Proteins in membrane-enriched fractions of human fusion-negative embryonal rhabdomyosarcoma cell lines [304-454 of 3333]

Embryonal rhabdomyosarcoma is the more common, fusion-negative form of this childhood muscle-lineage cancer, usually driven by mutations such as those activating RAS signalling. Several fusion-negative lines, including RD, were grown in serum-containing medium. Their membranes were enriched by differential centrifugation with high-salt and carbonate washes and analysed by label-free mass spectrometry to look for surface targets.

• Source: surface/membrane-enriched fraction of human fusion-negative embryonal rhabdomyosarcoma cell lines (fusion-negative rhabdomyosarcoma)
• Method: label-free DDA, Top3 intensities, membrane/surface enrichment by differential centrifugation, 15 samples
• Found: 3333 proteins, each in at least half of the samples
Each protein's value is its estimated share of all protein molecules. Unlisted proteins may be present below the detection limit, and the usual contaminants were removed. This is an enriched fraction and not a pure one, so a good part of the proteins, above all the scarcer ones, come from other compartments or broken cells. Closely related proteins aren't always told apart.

304. RuvB-like 1 (RUVBL1); 500 ppm, found in 14 of 15, annotated in: nucleus and nucleoplasm
305. Coatomer subunit alpha (COPA); 500 ppm, annotated in: cytoplasm and Golgi
306. Nascent polypeptide-associated complex subunit alpha, muscle-specific form (NACA); 500 ppm, found in 13 of 15, annotated in: cytoplasm and nucleus
307. Septin-2 (SEPTIN2); 500 ppm, annotated in: cytoplasm and cytoskeleton
308. Trifunctional enzyme subunit alpha, mitochondrial (HADHA); 500 ppm, annotated in: mitochondrion
309. Secretory carrier-associated membrane protein 4 (SCAMP4); 490 ppm, annotated in: membrane
310. Integrin alpha-V (ITGAV); 490 ppm, annotated in: cell membrane and cell junction
311. Pre-B-cell leukemia transcription factor-interacting protein 1 (PBXIP1); 490 ppm, annotated in: cytoplasm and cytoskeleton
312. Transmembrane protein 33 (TMEM33); 490 ppm, annotated in: endoplasmic reticulum and melanosome
313. Large ribosomal subunit protein eL15 (RPL15); 480 ppm, found in 13 of 15, annotated in: cytoplasm
314. Eukaryotic translation initiation factor 3 subunit F (EIF3F); 480 ppm, annotated in: cytoplasm
315. Solute carrier family 2, facilitated glucose transporter member 1 (SLC2A1); 480 ppm, annotated in: cell membrane and melanosome
316. ATP synthase peripheral stalk subunit OSCP, mitochondrial (ATP5PO); 480 ppm, annotated in: mitochondrion
317. Mitochondrial import receptor subunit TOM40 homolog (TOMM40); 480 ppm, annotated in: mitochondrion
318. Ras-related protein Rab-10 (RAB10); 470 ppm, annotated in: cytoplasmic vesicle membrane and Golgi
319. Junctional sarcoplasmic reticulum protein 1 (JSRP1); 470 ppm, annotated in: sarcoplasmic reticulum membrane and endoplasmic reticulum
320. Transitional endoplasmic reticulum ATPase (VCP); 470 ppm, annotated in: cytoplasm and cytosol
321. Splicing factor 3A subunit 1 (SF3A1); 470 ppm, found in 14 of 15, annotated in: nucleus
322. Ras-related protein Rab-18 (RAB18); 470 ppm, annotated in: endoplasmic reticulum and Golgi
323. Small ribosomal subunit protein eS26 (RPS26); 470 ppm, annotated in: cytoplasm and cytosol
324. Histone H3-7 (H3-7); 470 ppm, found in 14 of 15, annotated in: nucleus and chromosome
325. Serine/threonine-protein kinase 36 (STK36); 470 ppm, found in 11 of 15, annotated in: cytoplasm and nucleus
326. Dolichyl-diphosphooligosaccharide--protein glycosyltransferase subunit STT3A (STT3A); 470 ppm, annotated in: endoplasmic reticulum
327. Very-long-chain (3R)-3-hydroxyacyl-CoA dehydratase 3 (HACD3); 470 ppm, annotated in: endoplasmic reticulum
328. Small nuclear ribonucleoprotein Sm D3 (SNRPD3); 470 ppm, found in 14 of 15, annotated in: cytoplasm and cytosol
329. T-complex protein 1 subunit delta (CCT4); 470 ppm, annotated in: cytoplasm and melanosome
330. Small ribosomal subunit protein uS12 (RPS23); 460 ppm, annotated in: cytoplasm and cytosol
331. Splicing factor 3B subunit 3 (SF3B3); 460 ppm, found in 12 of 15, annotated in: nucleus
332. Phosphatidylinositol 4-kinase type 2-alpha (PI4K2A); 460 ppm, annotated in: Golgi and membrane raft
333. 2-hydroxyacyl-CoA lyase 2 (ILVBL); 460 ppm, annotated in: endoplasmic reticulum
334. Annexin A7 (ANXA7); 460 ppm
335. Catenin beta-1 (CTNNB1); 460 ppm, annotated in: cytoplasm and nucleus
336. Heterogeneous nuclear ribonucleoprotein U-like protein 2 (HNRNPUL2); 460 ppm, found in 14 of 15, annotated in: nucleus
337. Kinectin (KTN1); 460 ppm, annotated in: endoplasmic reticulum
338. Copine-3 (CPNE3); 450 ppm, found in 14 of 15, annotated in: nucleus and cytoplasm
339. Saccharopine dehydrogenase-like oxidoreductase (SCCPDH); 450 ppm
340. Reticulon-3 (RTN3); 450 ppm, annotated in: endoplasmic reticulum and Golgi
341. 14-3-3 protein epsilon (YWHAE); 450 ppm, annotated in: nucleus and cytoplasm
342. Very-long-chain 3-oxoacyl-CoA reductase (HSD17B12); 450 ppm, annotated in: endoplasmic reticulum
343. Sortilin (SORT1); 440 ppm, annotated in: Golgi and endosome membrane
344. Large ribosomal subunit protein uL23 (RPL23A); 440 ppm, annotated in: cytoplasm and nucleus
345. Interferon-induced transmembrane protein 3 (IFITM3); 440 ppm, annotated in: cell membrane and late endosome membrane
346. Metal cation symporter ZIP14 (SLC39A14); 440 ppm, annotated in: cell membrane and apical cell membrane
347. T-complex protein 1 subunit theta (CCT8); 430 ppm, annotated in: cytoplasm and cytoskeleton
348. Protein transport protein Sec23A (SEC23A); 430 ppm, annotated in: cytoplasmic vesicle and copii-coated vesicle membrane
349. Sarcoplasmic/endoplasmic reticulum calcium ATPase 1 (ATP2A1); 430 ppm, annotated in: endoplasmic reticulum and sarcoplasmic reticulum membrane
350. Putative RNA-binding protein Luc7-like 2 (LUC7L2/FMC1); 430 ppm, found in 12 of 15, annotated in: nucleus and nucleoplasm
351. Heparan sulfate 2-O-sulfotransferase 1 (HS2ST1); 430 ppm, annotated in: Golgi
352. ATPase family AAA domain-containing protein 3A (ATAD3A); 430 ppm, annotated in: mitochondrion
353. Eukaryotic translation initiation factor 3 subunit B (EIF3B); 430 ppm, found in 14 of 15, annotated in: cytoplasm and stress granule
354. Monocarboxylate transporter 1 (SLC16A1); 430 ppm, annotated in: cell membrane and basolateral cell membrane
355. Sideroflexin-1 (SFXN1); 430 ppm, annotated in: mitochondrion
356. Malectin (MLEC); 430 ppm, annotated in: endoplasmic reticulum
357. Charged multivesicular body protein 4b (CHMP4B); 420 ppm, found in 14 of 15, annotated in: cytoplasm and cytosol
358. Filamin-C (FLNC); 420 ppm, annotated in: cytoplasm and membrane
359. Transmembrane emp24 domain-containing protein 7 (TMED7); 420 ppm, annotated in: endoplasmic reticulum and Golgi
360. Large ribosomal subunit protein eL33 (RPL35A); 420 ppm, annotated in: cytoplasm
361. Protein disulfide-isomerase A6 (PDIA6); 420 ppm, annotated in: endoplasmic reticulum and cell membrane
362. Coatomer subunit beta (COPB1); 420 ppm, annotated in: cytoplasm and Golgi
363. Large ribosomal subunit protein eL22 (RPL22); 420 ppm, annotated in: cytoplasm
364. Large ribosomal subunit protein eL34 (RPL34); 420 ppm, annotated in: cytoplasm and cytosol
365. Ephrin type-A receptor 2 (EPHA2); 420 ppm, annotated in: cell membrane and cell projection
366. Heterogeneous nuclear ribonucleoprotein U-like protein 1 (HNRNPUL1); 420 ppm, found in 12 of 15, annotated in: nucleus
367. Small ribosomal subunit protein eS27 (RPS27); 420 ppm, annotated in: cytoplasm and nucleus
368. Mitochondrial adenyl nucleotide antiporter SLC25A24 (SLC25A24); 410 ppm, annotated in: mitochondrion
369. Histone H1.4 (H1-4); 410 ppm, annotated in: nucleus and chromosome
370. Histone H1.2 (H1-2); 410 ppm, annotated in: nucleus and chromosome
371. DNA replication licensing factor MCM3 (MCM3); 410 ppm, found in 13 of 15, annotated in: nucleus and chromosome
372. Elongation factor 2 (EEF2); 410 ppm, annotated in: cytoplasm and nucleus
373. Vesicle-fusing ATPase (NSF); 410 ppm, annotated in: cytoplasm
374. Zinc finger protein-like 1 (ZFPL1); 400 ppm, annotated in: Golgi
375. Mannosyl-oligosaccharide glucosidase (MOGS); 400 ppm, annotated in: endoplasmic reticulum
376. Golgi SNAP receptor complex member 2 (GOSR2); 390 ppm, annotated in: Golgi and endoplasmic reticulum
377. Protein transport protein Sec24C (SEC24C); 390 ppm, annotated in: cytoplasmic vesicle and copii-coated vesicle membrane
378. Transforming protein RhoA (RHOA); 390 ppm, annotated in: cell membrane and cytoplasm
379. Solute carrier family 35 member E1 (SLC35E1); 390 ppm, annotated in: membrane
380. Far upstream element-binding protein 3 (FUBP3); 390 ppm, annotated in: nucleus
381. Syntaxin-12 (STX12); 390 ppm, annotated in: endosome membrane and Golgi
382. Spliceosome associated factor 3, U4/U6 recycling protein (SART3); 390 ppm, annotated in: nucleus and nucleoplasm
383. Hsc70-interacting protein (ST13/ST13P5); 390 ppm, annotated in: cytoplasm
384. H(+)/Cl(-) exchange transporter 5 (CLCN5); 390 ppm, annotated in: Golgi and endosome membrane
385. ADP-ribosylation factor-like protein 6-interacting protein 1 (ARL6IP1); 390 ppm, annotated in: endomembrane system and endoplasmic reticulum
386. ATP synthase F(0) complex subunit e, mitochondrial (ATP5ME); 390 ppm, annotated in: mitochondrion
387. Myeloid-associated differentiation marker (MYADM); 390 ppm, annotated in: membrane
388. Unconventional myosin-Ic (MYO1C); 390 ppm, annotated in: cytoplasm and nucleus
389. T-complex protein 1 subunit zeta (CCT6A); 390 ppm, annotated in: cytoplasm
390. Tubulin beta-2A chain (TUBB2A); 380 ppm, annotated in: cytoplasm and cytoskeleton
391. Septin-7 (SEPTIN7); 380 ppm, annotated in: cytoplasm and chromosome
392. Phenylalanine--tRNA ligase alpha subunit (FARSA); 380 ppm, annotated in: cytoplasm
393. Cytochrome c1, heme protein, mitochondrial (CYC1); 380 ppm, annotated in: mitochondrion
394. Endoplasmic reticulum-Golgi intermediate compartment protein 1 (ERGIC1); 380 ppm, annotated in: endoplasmic reticulum and Golgi
395. Cytochrome b-c1 complex subunit 2, mitochondrial (UQCRC2); 380 ppm, annotated in: mitochondrion
396. Cytochrome b-c1 complex subunit 1, mitochondrial (UQCRC1); 380 ppm, annotated in: mitochondrion
397. Ran GTPase-activating protein 1 (RANGAP1); 380 ppm, found in 12 of 15, annotated in: cytoplasm and nucleus
398. V-type proton ATPase 116 kDa subunit a 1 (ATP6V0A1); 370 ppm, annotated in: cytoplasmic vesicle and clathrin-coated vesicle membrane
399. Protein transport protein Sec31A (SEC31A); 370 ppm, annotated in: cytoplasm and cytoplasmic vesicle
400. SERPINE1 mRNA-binding protein 1 (SERBP1); 370 ppm, found in 11 of 15, annotated in: cytoplasm and nucleus
401. Neuroplastin (NPTN); 370 ppm, annotated in: cell membrane and postsynaptic density
402. Acidic leucine-rich nuclear phosphoprotein 32 family member A (ANP32A); 370 ppm, found in 14 of 15, annotated in: nucleus and cytoplasm
403. Guanine nucleotide-binding protein G(i) subunit alpha-3 (GNAI3); 360 ppm, annotated in: cytoplasm and cell membrane
404. Eukaryotic translation initiation factor 2 subunit 3 (EIF2S3/EIF2S3B); 360 ppm, found in 14 of 15, annotated in: cytoplasm and cytosol
405. Sorcin (SRI); 360 ppm, found in 13 of 15, annotated in: cytoplasm and sarcoplasmic reticulum membrane
406. Protein disulfide-isomerase A3 (PDIA3); 350 ppm, annotated in: endoplasmic reticulum and melanosome
407. Alpha-mannosidase 2 (MAN2A1); 350 ppm, annotated in: Golgi
408. Ras-related protein Ral-A (RALA); 350 ppm, annotated in: cell membrane and cleavage furrow
409. Translocation protein SEC63 homolog (SEC63); 350 ppm, annotated in: endoplasmic reticulum
410. Heterogeneous nuclear ribonucleoprotein D-like (HNRNPDL); 350 ppm, found in 14 of 15, annotated in: nucleus and cytoplasm
411. Porimin (TMEM123); 350 ppm, found in 12 of 15, annotated in: membrane
412. Guanine nucleotide-binding protein G(s) subunit alpha isoforms short (GNAS); 350 ppm, annotated in: cell membrane
413. Inactive tyrosine-protein kinase 7 (PTK7); 350 ppm, annotated in: membrane and cell junction
414. Moesin (MSN); 340 ppm, annotated in: cell membrane and cytoplasm
415. Probable glutathione peroxidase 8 (GPX8); 340 ppm, annotated in: membrane
416. Large ribosomal subunit protein eL32 (RPL32); 340 ppm, annotated in: cytoplasm
417. Core histone macro-H2A.1 (MACROH2A1); 340 ppm, found in 13 of 15, annotated in: nucleus and chromosome
418. Squalene synthase (FDFT1); 340 ppm, annotated in: endoplasmic reticulum
419. Calmodulin-3 (CALM3/CALM2/CALM1); 340 ppm, annotated in: cytoplasm and cytoskeleton
420. Small nuclear ribonucleoprotein E (SNRPE); 340 ppm, found in 14 of 15, annotated in: cytoplasm and cytosol
421. Thioredoxin-related transmembrane protein 2 (TMX2); 340 ppm, annotated in: endoplasmic reticulum and mitochondrion
422. Golgi SNAP receptor complex member 1 (GOSR1); 340 ppm, annotated in: Golgi
423. ATP synthase F(0) complex subunit g, mitochondrial (ATP5MG); 330 ppm, annotated in: mitochondrion
424. Transducin beta-like protein 2 (TBL2); 330 ppm
425. Mitochondrial carrier homolog 2 (MTCH2); 330 ppm, annotated in: mitochondrion
426. SEC23-interacting protein (SEC23IP); 330 ppm, annotated in: cytoplasmic vesicle and copii-coated vesicle membrane
427. Polyadenylate-binding protein 2 (PABPN1); 330 ppm, found in 12 of 15, annotated in: nucleus and cytoplasm
428. Glycogen phosphorylase, muscle form (PYGM); 330 ppm, found in 11 of 15
429. Ribosomal L1 domain-containing protein 1 (RSL1D1); 330 ppm, found in 13 of 15, annotated in: nucleus and nucleolus
430. Heterogeneous nuclear ribonucleoprotein A0 (HNRNPA0); 330 ppm, annotated in: nucleus
431. Myoferlin (MYOF); 330 ppm, found in 13 of 15, annotated in: cell membrane and nucleus
432. Importin subunit beta-1 (KPNB1); 330 ppm, annotated in: cytoplasm and nucleus
433. Mitochondrial import receptor subunit TOM70 (TOMM70); 330 ppm, annotated in: mitochondrion
434. RNA-binding protein 4 (RBM4); 320 ppm, found in 13 of 15, annotated in: nucleus and nucleolus
435. Unconventional myosin-Ib (MYO1B); 320 ppm
436. Vesicle-associated membrane protein-associated protein A (VAPA); 320 ppm, annotated in: endoplasmic reticulum and cell membrane
437. Structural maintenance of chromosomes protein 2 (SMC2); 320 ppm, found in 13 of 15, annotated in: nucleus and cytoplasm
438. Protein YIPF3 (YIPF3); 320 ppm, annotated in: cell membrane and cytoplasm
439. Lanosterol 14-alpha demethylase (CYP51A1); 320 ppm, annotated in: endoplasmic reticulum and microsome membrane
440. Cytochrome b5 type B (CYB5B); 320 ppm, annotated in: mitochondrion
441. Hexokinase-1 (HK1); 320 ppm, annotated in: mitochondrion and cytoplasm
442. Double-stranded RNA-binding protein Staufen homolog 1 (STAU1); 320 ppm, found in 13 of 15, annotated in: cytoplasm and rough endoplasmic reticulum
443. Atlastin-3 (ATL3); 310 ppm, annotated in: endoplasmic reticulum
444. Condensin complex subunit 1 (NCAPD2); 310 ppm, found in 14 of 15, annotated in: nucleus and cytoplasm
445. Inhibitor of nuclear factor kappa-B kinase-interacting protein (IKBIP); 310 ppm, annotated in: endoplasmic reticulum
446. Serine/arginine-rich splicing factor 6 (SRSF6); 310 ppm, found in 12 of 15, annotated in: nucleus
447. Nucleosome assembly protein 1-like 4 (NAP1L4); 310 ppm, found in 12 of 15, annotated in: nucleus and cytoplasm
448. Mitochondrial 2-oxoglutarate/malate carrier protein (SLC25A11); 310 ppm, annotated in: mitochondrion
449. Protein transport protein Sec61 subunit gamma (SEC61G); 310 ppm, annotated in: endoplasmic reticulum
450. Annexin A11 (ANXA11); 310 ppm, annotated in: cytoplasm and melanosome
451. Regulator of nonsense transcripts 1 (UPF1); 310 ppm, annotated in: cytoplasm and p-body
452. Catenin delta-1 (CTNND1); 310 ppm, annotated in: cell junction and adherens junction
453. NPC intracellular cholesterol transporter 1 (NPC1); 310 ppm, found in 14 of 15, annotated in: late endosome membrane and lysosome
454. Cleavage and polyadenylation specificity factor subunit 5 (NUDT21); 310 ppm, found in 12 of 15, annotated in: nucleus and cytoplasm